Proteins secreted by Foxn1-overexpressing versus GFP-control mouse keratinocytes co-cultured with dermal fibroblasts under normoxia

Foxn1 is a forkhead transcription factor of the epidermis. Keratinocytes transduced with a Foxn1 or a GFP control adenovirus were co-cultured with dermal fibroblasts for 24 hours at normal oxygen, and the conditioned medium was analysed to find changes in secreted proteins.

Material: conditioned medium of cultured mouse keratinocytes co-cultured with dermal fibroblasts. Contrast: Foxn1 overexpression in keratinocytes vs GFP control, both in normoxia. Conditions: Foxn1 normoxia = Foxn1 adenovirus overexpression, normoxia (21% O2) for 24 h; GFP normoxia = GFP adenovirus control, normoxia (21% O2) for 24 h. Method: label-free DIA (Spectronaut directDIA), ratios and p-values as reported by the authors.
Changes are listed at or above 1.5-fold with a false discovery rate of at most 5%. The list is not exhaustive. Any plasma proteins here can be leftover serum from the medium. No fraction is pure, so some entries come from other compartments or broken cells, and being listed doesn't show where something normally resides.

Of 1739 proteins tested, 1 was higher and 2 lower in “Foxn1 normoxia” than in “GFP normoxia”.

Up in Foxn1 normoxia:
  Nrcam, Neuronal cell adhesion molecule — 37-fold

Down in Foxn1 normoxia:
  Timp3, Metalloproteinase inhibitor 3 — 2.8-fold
  Ccn2, CCN family member 2 — 2.6-fold

Very few proteins differ. CCN2 (CTGF) and TIMP3 are lower and neuronal cell adhesion molecule is higher. The medium holds material from both keratinocytes and fibroblasts, so the source of any one protein is uncertain.